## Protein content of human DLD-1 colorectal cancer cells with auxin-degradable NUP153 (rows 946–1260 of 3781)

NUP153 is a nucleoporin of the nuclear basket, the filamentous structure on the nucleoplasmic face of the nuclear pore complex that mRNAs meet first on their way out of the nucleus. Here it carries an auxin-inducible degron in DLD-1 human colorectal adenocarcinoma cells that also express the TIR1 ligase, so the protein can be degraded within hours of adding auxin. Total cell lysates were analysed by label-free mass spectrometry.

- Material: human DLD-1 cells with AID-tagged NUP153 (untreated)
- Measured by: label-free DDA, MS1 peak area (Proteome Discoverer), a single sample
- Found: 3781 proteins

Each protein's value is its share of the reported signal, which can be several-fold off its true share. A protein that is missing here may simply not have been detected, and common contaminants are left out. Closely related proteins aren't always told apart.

SAP18: 150 ppm; U2AF2: 150 ppm; PRPF6: 150 ppm; SRP72: 150 ppm; RPL22L1: 140 ppm; ATP1B1: 140 ppm; PRPS2: 140 ppm; TMED9: 140 ppm; CSRP1: 140 ppm; LGALS3BP: 140 ppm; SLC16A1: 140 ppm; PAPSS1: 140 ppm; PFDN2: 140 ppm; SNRPD1: 140 ppm; SCARB2: 140 ppm; EIF3K: 140 ppm; FAF2: 140 ppm; ACSL5: 140 ppm; EIF2S3: 140 ppm; CBX1: 140 ppm; SGTA: 140 ppm; ROCK2: 140 ppm; CD151: 140 ppm; RFC4: 140 ppm; SEC61B: 140 ppm; ADSL: 140 ppm.
AP2A2: 140 ppm; DSTN: 140 ppm; COPE: 140 ppm; DLAT: 140 ppm; OPA1: 140 ppm; ABCD3: 140 ppm; DYNLL1: 140 ppm; JPT2: 140 ppm; SRSF11: 140 ppm; CSNK2B: 140 ppm; PFKL: 140 ppm; NDUFA8: 140 ppm; VASP: 130 ppm; CHERP: 130 ppm; COPS4: 130 ppm; RECQL: 130 ppm; DDX6: 130 ppm; DYNC1LI1: 130 ppm; TBL3: 130 ppm; TPM1: 130 ppm; HNRNPUL1: 130 ppm; SON: 130 ppm; NDUFV1: 130 ppm; ATP5ME: 130 ppm; CPSF6: 130 ppm; GNE: 130 ppm.
RCN2: 130 ppm; ILVBL: 130 ppm; SRSF2: 130 ppm; DHCR7: 130 ppm; TUBB3: 130 ppm; SEC16A: 130 ppm; TMEM33: 130 ppm; CD59: 130 ppm; RNPS1: 130 ppm; DCTN1: 130 ppm; MYH14: 130 ppm; RPL37A: 130 ppm; BRIX1: 130 ppm; LMAN2: 130 ppm; RAB10: 130 ppm; NOC2L: 130 ppm; PGLS: 130 ppm; EDF1: 130 ppm; FLII: 130 ppm; NUP210: 130 ppm; PCYOX1: 130 ppm; UBE2V1: 130 ppm; RAD50: 130 ppm; ACAD9: 130 ppm; ASPH: 130 ppm; NCBP1: 130 ppm.
OCIAD1: 130 ppm; CCAR1: 130 ppm; CDK1: 130 ppm; SORD: 130 ppm; SEC24C: 130 ppm; MRTO4: 120 ppm; PRKAR2A: 120 ppm; F11R: 120 ppm; RRP1B: 120 ppm; TRMT10C: 120 ppm; PGRMC1: 120 ppm; EIF3M: 120 ppm; PDCD5: 120 ppm; ACOT7: 120 ppm; HARS1: 120 ppm; GGH: 120 ppm; NOP2: 120 ppm; PRKRA: 120 ppm; UQCRH: 120 ppm; PDCD6: 120 ppm; HMGCS1: 120 ppm; LAD1: 120 ppm; NUP155: 120 ppm; CMPK1: 120 ppm; PYCR2: 120 ppm; GLG1: 120 ppm.
SF3B5: 120 ppm; NDUFS2: 120 ppm; DDX18: 120 ppm; OTUB1: 120 ppm; CD81: 120 ppm; H2AC21: 120 ppm; CDV3: 120 ppm; SMARCA5: 120 ppm; STMN1: 120 ppm; DBNL: 120 ppm; ABHD11: 120 ppm; NAPA: 120 ppm; SOD2: 120 ppm; MAPK1: 120 ppm; SPINT2: 120 ppm; LSM7: 120 ppm; MARCKSL1: 120 ppm; TNS4: 120 ppm; SUPT5H: 120 ppm; DNPEP: 120 ppm; ALDH3A2: 120 ppm; CFL2: 120 ppm; AIMP2: 120 ppm; PNN: 120 ppm; GCHFR: 120 ppm; MPST: 120 ppm.
SNRNP70: 120 ppm; HEATR1: 120 ppm; PCMT1: 120 ppm; DPY30: 120 ppm; UMPS: 120 ppm; UBAP2L: 120 ppm; LSS: 120 ppm; PFDN1: 120 ppm; DNM2: 120 ppm; ARL6IP5: 110 ppm; PPM1G: 110 ppm; PRRC1: 110 ppm; ST14: 110 ppm; CSTF2: 110 ppm; ARPC5: 110 ppm; AP1B1: 110 ppm; GORASP2: 110 ppm; XPNPEP1: 110 ppm; SNW1: 110 ppm; TPP1: 110 ppm; KPNA3: 110 ppm; HK1: 110 ppm; METAP2: 110 ppm; PDHA1: 110 ppm; ATP5IF1: 110 ppm; RBM3: 110 ppm.
DNAJC9: 110 ppm; ALCAM: 110 ppm; CHD4: 110 ppm; DCTPP1: 110 ppm; SNRPA1: 110 ppm; SCRIB: 110 ppm; PGM2: 110 ppm; CNP: 110 ppm; HDHD5: 110 ppm; WDR5: 110 ppm; NNT: 110 ppm; MVP: 110 ppm; RPA3: 110 ppm; EMC1: 110 ppm; BIN1: 110 ppm; ENDOD1: 110 ppm; ZMPSTE24: 110 ppm; NUMA1: 110 ppm; EEF1A2: 110 ppm; SELENBP1: 110 ppm; ADGRE5: 110 ppm; SF3A2: 110 ppm; GALE: 110 ppm; CLPP: 110 ppm; PSIP1: 110 ppm; SNRPC: 110 ppm.
OSBP: 110 ppm; COTL1: 110 ppm; SDF4: 110 ppm; CD46: 110 ppm; RPA2: 110 ppm; SSR1: 110 ppm; USP10: 110 ppm; CD2AP: 110 ppm; EDC4: 110 ppm; TACSTD2: 110 ppm; SRP68: 110 ppm; ZYX: 110 ppm; SAFB: 110 ppm; NMT1: 110 ppm; ZC3HAV1: 110 ppm; IGF2BP2: 110 ppm; GRWD1: 110 ppm; DDX39A: 110 ppm; RAVER1: 110 ppm; HSPA14: 110 ppm; SPCS2: 100 ppm; ATP13A1: 100 ppm; RDX: 100 ppm; TOMM22: 100 ppm; BTF3L4: 100 ppm; ACTR1A: 100 ppm.
FUCA2: 100 ppm; PAPSS2: 100 ppm; EMG1: 100 ppm; NCAPH: 100 ppm; TBL1XR1: 100 ppm; KPNA4: 100 ppm; FKBP2: 100 ppm; PNPO: 100 ppm; ACO1: 100 ppm; VBP1: 100 ppm; CDK5RAP3: 100 ppm; SRI: 100 ppm; DNAJB11: 100 ppm; ILKAP: 100 ppm; HINT2: 100 ppm; ANP32E: 100 ppm; STXBP2: 100 ppm; SHMT1: 100 ppm; SRP54: 100 ppm; PES1: 100 ppm; VPS29: 100 ppm; PAK2: 100 ppm; PDE12: 100 ppm; NAT10: 100 ppm; SCFD1: 100 ppm; TOR1AIP1: 100 ppm.
UCHL5: 100 ppm; COPZ1: 100 ppm; WDR12: 100 ppm; SLC25A10: 100 ppm; LAMTOR1: 99 ppm; COASY: 99 ppm; XPO5: 99 ppm; STT3B: 99 ppm; PDCD10: 99 ppm; LGALS8: 99 ppm; ANXA7: 99 ppm; PLS1: 99 ppm; LRRFIP1: 99 ppm; PLOD3: 99 ppm; SUCLG2: 99 ppm; ACOT9: 98 ppm; PLP2: 98 ppm; MLEC: 98 ppm; PPAT: 98 ppm; NCKAP1: 98 ppm; FUCA1: 98 ppm; DNAJA2: 98 ppm; DDAH1: 98 ppm; SNX5: 98 ppm; MTHFD2: 98 ppm; RAB21: 97 ppm.
ZNF326: 97 ppm; PREP: 97 ppm; UBA3: 97 ppm; UROD: 97 ppm; PSMD9: 96 ppm; BCAT2: 96 ppm; CHORDC1: 96 ppm; TSTD1: 96 ppm; ATAD3A: 96 ppm; COPS3: 96 ppm; CAPZA2: 96 ppm; PON2: 95 ppm; PRPF4: 95 ppm; MARCKS: 95 ppm; NDUFS3: 94 ppm; P4HA1: 94 ppm; EREG: 94 ppm; CKAP5: 94 ppm; NUP98: 94 ppm; SNX6: 94 ppm; TBCB: 94 ppm; PODXL: 94 ppm; PPP1R14B: 93 ppm; SAE1: 93 ppm; MYH10: 93 ppm; FAM98B: 93 ppm.
ARF1: 93 ppm; LSM3: 93 ppm; ANP32CP: 93 ppm; POF1B: 93 ppm; DNAJA3: 93 ppm; POLR2A: 92 ppm; TWF2: 92 ppm; NDUFA5: 92 ppm; EIF1: 92 ppm; H1-3: 92 ppm; ELAC2: 92 ppm; RAB2A: 92 ppm; CNOT1: 92 ppm; LSM6: 92 ppm; COX6C: 92 ppm; ECH1: 91 ppm; SYMPK: 91 ppm; NAA50: 91 ppm; GIPC1: 91 ppm; HACD3: 91 ppm; AP2A1: 90 ppm; ADSS2: 90 ppm; ZC3H14: 90 ppm; GNL3: 89 ppm; PRKAR1A: 89 ppm; GOLGB1: 89 ppm.
RAB1B: 89 ppm; PPP1CA: 89 ppm; AP1G1: 89 ppm.